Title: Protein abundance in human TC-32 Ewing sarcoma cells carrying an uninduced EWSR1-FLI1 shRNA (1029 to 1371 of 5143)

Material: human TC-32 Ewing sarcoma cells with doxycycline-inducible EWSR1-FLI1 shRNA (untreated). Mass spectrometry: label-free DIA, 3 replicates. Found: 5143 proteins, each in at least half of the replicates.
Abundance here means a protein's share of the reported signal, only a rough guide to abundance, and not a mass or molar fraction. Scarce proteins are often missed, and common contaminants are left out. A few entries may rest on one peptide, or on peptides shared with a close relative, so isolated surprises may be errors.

1029. CAPG [P40121]  0.015%
1030. UMPS [P11172]  0.015%
1031. MACROH2A1 [O75367]  0.015%
1032. SLC1A4 [P43007]  0.015%
1033. MTHFD1L [Q6UB35]  0.015%
1034. PELP1 [Q8IZL8]  0.015%
1035. PSPH [P78330]  0.015%
1036. GSS [P48637]  0.015%
1037. HSPE1 [P61604]  0.015%
1038. GSTM3 [P21266]  0.015%
1039. NDUFS3 [O75489]  0.015%
1040. RAB35 [Q15286]  0.015%
1041. CHD3 [Q12873]  0.015%
1042. NACA2 [Q9H009]  0.015%
1043. ATP1B3 [P54709]  0.015%
1044. PTPN13 [Q12923]  0.015%
1045. KATNAL2 [Q8IYT4]  0.015%
1046. CAMSAP2 [Q08AD1]  0.015%
1047. MAD2L1 [Q13257]  0.015%
1048. STOM [P27105]  0.015%
1049. SRCAP [Q6ZRS2]  0.015%
1050. CLIP2 [Q9UDT6]  0.015%
1051. TOP2A [P11388]  0.015%
1052. NCBP1 [Q09161]  0.015%
1053. EIF4E [P06730]  0.015%
1054. ARSA [P15289]  0.015%
1055. PGAM5 [Q96HS1]  0.015%
1056. TECR [Q9NZ01]  0.015%
1057. BAX [Q07812]  0.015%
1058. WDR77 [Q9BQA1]  0.015%
1059. DDX47 [Q9H0S4]  0.015%
1060. NAPRT [Q6XQN6]  0.015%
1061. CNN2 [Q99439]  0.015%
1062. SLC25A5 [P05141]  0.015%
1063. IFI16 [Q16666]  0.015%
1064. UBA6 [A0AVT1]  0.015%
1065. BCAP31 [P51572]  0.015%
1066. ELOC [Q15369]  0.015%
1067. RNPS1 [Q15287]  0.015%
1068. SRSF6 [Q13247]  0.014%
1069. FAM167B [Q9BTA0]  0.014%
1070. IKBIP [Q70UQ0]  0.014%
1071. ME2 [P23368]  0.014%
1072. DNAJC9 [Q8WXX5]  0.014%
1073. PSMB7 [Q99436]  0.014%
1074. CYP20A1 [Q6UW02]  0.014%
1075. EIF2S3 [P41091]  0.014%
1076. AKR1A1 [P14550]  0.014%
1077. LRP1 [Q07954]  0.014%
1078. GRSF1 [Q12849]  0.014%
1079. SSR4 [P51571]  0.014%
1080. PAFAH1B2 [P68402]  0.014%
1081. BZW2 [Q9Y6E2]  0.014%
1082. NUB1 [Q9Y5A7]  0.014%
1083. PYCR2 [Q96C36]  0.014%
1084. VASP [P50552]  0.014%
1085. UBTF [P17480]  0.014%
1086. NVL [O15381]  0.014%
1087. RABL6 [Q3YEC7]  0.014%
1088. OGT [O15294]  0.014%
1089. SEC23A [Q15436]  0.014%
1090. GATAD2B [Q8WXI9]  0.014%
1091. PPCS [Q9HAB8]  0.014%
1092. SH3GL1 [Q99961]  0.014%
1093. DDX23 [Q9BUQ8]  0.014%
1094. PLCB3 [Q01970]  0.014%
1095. DOCK8 [Q8NF50]  0.014%
1096. AKAP12 [Q02952]  0.014%
1097. PCDHGC4 [Q9Y5F7]  0.014%
1098. GNB2 [P62879]  0.014%
1099. TPT1 [P13693]  0.014%
1100. NIT2 [Q9NQR4]  0.014%
1101. VBP1 [P61758]  0.014%
1102. HSP90AA4P [Q58FG1]  0.014%
1103. UBE2O [Q9C0C9]  0.014%
1104. CARS1 [P49589]  0.014%
1105. APMAP [Q9HDC9]  0.014%
1106. RPS27A [P62979]  0.014%
1107. DIS3 [Q9Y2L1]  0.014%
1108. ANXA11 [P50995]  0.014%
1109. MOGS [Q13724]  0.014%
1110. HTT [P42858]  0.013%
1111. TOR1AIP1 [Q5JTV8]  0.013%
1112. WDR12 [Q9GZL7]  0.013%
1113. METAP1 [P53582]  0.013%
1114. NIN [Q8N4C6]  0.013%
1115. BAG6 [P46379]  0.013%
1116. CRMP1 [Q14194]  0.013%
1117. PDCD11 [Q14690]  0.013%
1118. PNN [Q9H307]  0.013%
1119. ERAP1 [Q9NZ08]  0.013%
1120. CLUH [O75153]  0.013%
1121. AP1G1 [O43747]  0.013%
1122. SEC13 [P55735]  0.013%
1123. CBX5 [P45973]  0.013%
1124. ASCC3 [Q8N3C0]  0.013%
1125. RAB5A [P20339]  0.013%
1126. SNX1 [Q13596]  0.013%
1127. NT5C [Q8TCD5]  0.013%
1128. NCKAP1 [Q9Y2A7]  0.013%
1129. HSD17B11 [Q8NBQ5]  0.013%
1130. ME1 [P48163]  0.013%
1131. GPD2 [P43304]  0.013%
1132. DBNL [Q9UJU6]  0.013%
1133. OGDH [Q02218]  0.013%
1134. CBX3 [Q13185]  0.013%
1135. TNPO3 [Q9Y5L0]  0.013%
1136. EDC4 [Q6P2E9]  0.013%
1137. PPP2R2A [P63151]  0.013%
1138. IGF2BP3 [O00425]  0.013%
1139. GOLGA4 [Q13439]  0.013%
1140. VPS26A [O75436]  0.013%
1141. MDN1 [Q9NU22]  0.013%
1142. TBRG4 [Q969Z0]  0.013%
1143. PLOD1 [Q02809]  0.013%
1144. SHC1 [P29353]  0.013%
1145. CPSF1 [Q10570]  0.013%
1146. RSU1 [Q15404]  0.013%
1147. POR [P16435]  0.013%
1148. DHX16 [O60231]  0.013%
1149. VPS29 [Q9UBQ0]  0.013%
1150. CCAR1 [Q8IX12]  0.013%
1151. SAFB [Q15424]  0.013%
1152. DNAJB11 [Q9UBS4]  0.013%
1153. ARFGAP2 [Q8N6H7]  0.013%
1154. UGP2 [Q16851]  0.013%
1155. SUCLG1 [P53597]  0.013%
1156. ARIH2 [O95376]  0.013%
1157. IDE [P14735]  0.013%
1158. COPS2 [P61201]  0.013%
1159. PLIN3 [O60664]  0.013%
1160. PFKM [P08237]  0.013%
1161. ALDH4A1 [P30038]  0.013%
1162. NUCKS1 [Q9H1E3]  0.013%
1163. PITPNB [P48739]  0.013%
1164. ATP5MG [O75964]  0.013%
1165. NDUFA9 [Q16795]  0.013%
1166. TOP1 [P11387]  0.013%
1167. MTHFD2 [P13995]  0.012%
1168. POLR2B [P30876]  0.012%
1169. GBF1 [Q92538]  0.012%
1170. ARHGEF40 [Q8TER5]  0.012%
1171. MEMO1 [Q9Y316]  0.012%
1172. P4HA1 [P13674]  0.012%
1173. TSR1 [Q2NL82]  0.012%
1174. FDXR [P22570]  0.012%
1175. HK1 [P19367]  0.012%
1176. POLR2A [P24928]  0.012%
1177. NDUFV1 [P49821]  0.012%
1178. GOLGB1 [Q14789]  0.012%
1179. OXSR1 [O95747]  0.012%
1180. MZT1 [Q08AG7]  0.012%
1181. DTYMK [P23919]  0.012%
1182. CAPZA2 [P47755]  0.012%
1183. EHMT2 [Q96KQ7]  0.012%
1184. CBFB [Q13951]  0.012%
1185. MYH14 [Q7Z406]  0.012%
1186. ABHD6 [Q9BV23]  0.012%
1187. APAF1 [O14727]  0.012%
1188. UFL1 [O94874]  0.012%
1189. UTS2 [O95399]  0.012%
1190. PRX [Q9BXM0]  0.012%
1191. PSMD5 [Q16401]  0.012%
1192. TWF2 [Q6IBS0]  0.012%
1193. MFGE8 [Q08431]  0.012%
1194. TRMT10C [Q7L0Y3]  0.012%
1195. TMED10 [P49755]  0.012%
1196. TWF1 [Q12792]  0.012%
1197. ZYX [Q15942]  0.012%
1198. CPSF3 [Q9UKF6]  0.012%
1199. CCDC86 [Q9H6F5]  0.012%
1200. EIF4A2 [Q14240]  0.012%
1201. NSFL1C [Q9UNZ2]  0.012%
1202. BLMH [Q13867]  0.012%
1203. MBD3 [O95983]  0.012%
1204. FCF1 [Q9Y324]  0.012%
1205. SUB1 [P53999]  0.012%
1206. NELFB [Q8WX92]  0.012%
1207. NUDCD1 [Q96RS6]  0.012%
1208. UBA3 [Q8TBC4]  0.012%
1209. MYEF2 [Q9P2K5]  0.012%
1210. CDC73 [Q6P1J9]  0.012%
1211. ATP5MF [P56134]  0.012%
1212. DYNC1LI2 [O43237]  0.012%
1213. RCOR1 [Q9UKL0]  0.012%
1214. CYP4F22 [Q6NT55]  0.012%
1215. EXOSC10 [Q01780]  0.012%
1216. BLVRB [P30043]  0.012%
1217. STT3B [Q8TCJ2]  0.012%
1218. AFDN [P55196]  0.012%
1219. GAA [P10253]  0.012%
1220. UBE2M [P61081]  0.012%
1221. RFC2 [P35250]  0.012%
1222. SEC23B [Q15437]  0.012%
1223. CHORDC1 [Q9UHD1]  0.012%
1224. TM9SF2 [Q99805]  0.012%
1225. UBXN1 [Q04323]  0.012%
1226. MYO7A [Q13402]  0.012%
1227. SSBP1 [Q04837]  0.012%
1228. SMU1 [Q2TAY7]  0.012%
1229. PFN2 [P35080]  0.012%
1230. ITPA [Q9BY32]  0.012%
1231. BOD1L1 [Q8NFC6]  0.012%
1232. CYP51A1 [Q16850]  0.012%
1233. DHX29 [Q7Z478]  0.012%
1234. CHD4 [Q14839]  0.012%
1235. NLN [Q9BYT8]  0.012%
1236. GYS1 [P13807]  0.012%
1237. PLXNB2 [O15031]  0.012%
1238. ASAP2 [O43150]  0.012%
1239. PSMD7 [P51665]  0.012%
1240. PGRMC1 [O00264]  0.012%
1241. DNAJC13 [O75165]  0.012%
1242. HACD3 [Q9P035]  0.012%
1243. RAD23A [P54725]  0.012%
1244. MYOM2 [P54296]  0.012%
1245. DKC1 [O60832]  0.012%
1246. PRPF3 [O43395]  0.012%
1247. OBSL1 [O75147]  0.012%
1248. MCMBP [Q9BTE3]  0.012%
1249. COPS3 [Q9UNS2]  0.012%
1250. TIMM44 [O43615]  0.011%
1251. NAPA [P54920]  0.011%
1252. SEPTIN11 [Q9NVA2]  0.011%
1253. TAF15 [Q92804]  0.011%
1254. SRSF2 [Q01130]  0.011%
1255. PLD3 [Q8IV08]  0.011%
1256. PTPA [Q15257]  0.011%
1257. KANK2 [Q63ZY3]  0.011%
1258. FABP5 [Q01469]  0.011%
1259. RPS28 [P62857]  0.011%
1260. TCEA1 [P23193]  0.011%
1261. PAIP1 [Q9H074]  0.011%
1262. KPNA3 [O00505]  0.011%
1263. OTUD4 [Q01804]  0.011%
1264. TRIM25 [Q14258]  0.011%
1265. RAD50 [Q92878]  0.011%
1266. UFD1 [Q92890]  0.011%
1267. NUSAP1 [Q9BXS6]  0.011%
1268. UHRF1 [Q96T88]  0.011%
1269. RANBP2 [P49792]  0.011%
1270. SMCHD1 [A6NHR9]  0.011%
1271. CNIH4 [Q9P003]  0.011%
1272. NSDHL [Q15738]  0.011%
1273. DST [Q03001]  0.011%
1274. GGH [Q92820]  0.011%
1275. RAB18 [Q9NP72]  0.011%
1276. SEC23IP [Q9Y6Y8]  0.011%
1277. DSG2 [Q14126]  0.011%
1278. SLC25A6 [P12236]  0.011%
1279. OGA [O60502]  0.011%
1280. ADSL [P30566]  0.011%
1281. FAF2 [Q96CS3]  0.011%
1282. CPVL [Q9H3G5]  0.011%
1283. TPM1 [P09493]  0.011%
1284. HDAC1 [Q13547]  0.011%
1285. PEPD [P12955]  0.011%
1286. SERPINB6 [P35237]  0.011%
1287. PPP1CB [P62140]  0.011%
1288. PM20D2 [Q8IYS1]  0.011%
1289. VILL [O15195]  0.011%
1290. DAP3 [P51398]  0.011%
1291. ATXN2 [Q99700]  0.011%
1292. DNAAF5 [Q86Y56]  0.011%
1293. PCMT1 [P22061]  0.011%
1294. VIRMA [Q69YN4]  0.011%
1295. SKIC2 [Q15477]  0.011%
1296. CPSF2 [Q9P2I0]  0.011%
1297. COL15A1 [P39059]  0.011%
1298. AS3MT [Q9HBK9]  0.011%
1299. CTNNB1 [P35222]  0.011%
1300. WTAP [Q15007]  0.011%
1301. NCAPG [Q9BPX3]  0.011%
1302. APPL1 [Q9UKG1]  0.011%
1303. PMPCB [O75439]  0.011%
1304. CDV3 [Q9UKY7]  0.011%
1305. GRWD1 [Q9BQ67]  0.011%
1306. AGL [P35573]  0.011%
1307. TSFM [P43897]  0.011%
1308. SMARCC1 [Q92922]  0.011%
1309. ENAH [Q8N8S7]  0.011%
1310. DENND4A [Q7Z401]  0.011%
1311. SLIRP [Q9GZT3]  0.011%
1312. EIF4G3 [O43432]  0.011%
1313. NCLN [Q969V3]  0.011%
1314. SEC61B [P60468]  0.011%
1315. EHD1 [Q9H4M9]  0.011%
1316. HK2 [P52789]  0.011%
1317. SPAG9 [O60271]  0.011%
1318. UFM1 [P61960]  0.011%
1319. SNX9 [Q9Y5X1]  0.011%
1320. TMX3 [Q96JJ7]  0.011%
1321. COPS8 [Q99627]  0.011%
1322. ENTPD3 [O75355]  0.011%
1323. ACACA [Q13085]  0.011%
1324. PES1 [O00541]  0.011%
1325. UBE2V2 [Q15819]  0.011%
1326. RPL26 [P61254]  0.011%
1327. PPP1R12A [O14974]  0.011%
1328. WASHC5 [Q12768]  0.011%
1329. CLPX [O76031]  0.011%
1330. PRPF40A [O75400]  0.011%
1331. RELA [Q04206]  0.011%
1332. KLC1 [Q07866]  0.011%
1333. KCTD7 [Q96MP8]  0.01%
1334. ARPC1B [O15143]  0.01%
1335. OR1M1 [Q8NGA1]  0.01%
1336. ARHGAP1 [Q07960]  0.01%
1337. SCFD1 [Q8WVM8]  0.01%
1338. MRPL37 [Q9BZE1]  0.01%
1339. SCN7A [Q01118]  0.01%
1340. NDUFA10 [O95299]  0.01%
1341. TSPO [P30536]  0.01%
1342. PPP1R7 [Q15435]  0.01%
1343. USP39 [Q53GS9]  0.01%
1344. C3 [P01024]  0.01%
1345. SEC61G [P60059]  0.01%
1346. ALDH1A1 [P00352]  0.01%
1347. LRRFIP1 [Q32MZ4]  0.01%
1348. TUT7 [Q5VYS8]  0.01%
1349. CEP170 [Q5SW79]  0.01%
1350. ZFYVE1 [Q9HBF4]  0.01%
1351. DUOX1 [Q9NRD9]  0.01%
1352. PCBP3 [P57721]  0.01%
1353. NUP98 [P52948]  0.01%
1354. COPZ1 [P61923]  0.01%
1355. AQR [O60306]  0.01%
1356. RIC8A [Q9NPQ8]  0.01%
1357. RFC5 [P40937]  0.01%
1358. OCIAD2 [Q56VL3]  0.01%
1359. GMPR2 [Q9P2T1]  0.01%
1360. PPP6R3 [Q5H9R7]  0.01%
1361. ATP13A1 [Q9HD20]  0.01%
1362. H1-10 [Q92522]  0.01%
1363. PDS5A [Q29RF7]  0.01%
1364. BAG3 [O95817]  0.01%
1365. ELAC2 [Q9BQ52]  0.01%
1366. GFUS [Q13630]  0.01%
1367. PDLIM5 [Q96HC4]  0.01%
1368. CNOT7 [Q9UIV1]  0.01%
1369. DMD [P11532]  0.01%
1370. IDH3B [O43837]  0.01%
1371. SUN2 [Q9UH99]  0.01%